## Oryza sativa LOC_Os03g18590, Malonyl CoA-acyl carrier protein transacylase containing protein, expressed

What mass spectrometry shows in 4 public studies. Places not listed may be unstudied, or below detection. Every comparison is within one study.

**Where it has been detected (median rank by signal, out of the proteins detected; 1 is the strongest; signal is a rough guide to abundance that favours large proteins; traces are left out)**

shoot	rank 580 of 4300 (1 study)
shoot (Oryza sativa with Rhizoctonia solani)	rank 640 of 4300 (1 study)
leaf (Oryza sativa with Magnaporthe oryzae)	rank 620 of 2300 (1 study)
leaf	rank 1200 of 4500 (2 studies, 500 to 1800)
anther	rank 1200 of 1700 (1 study)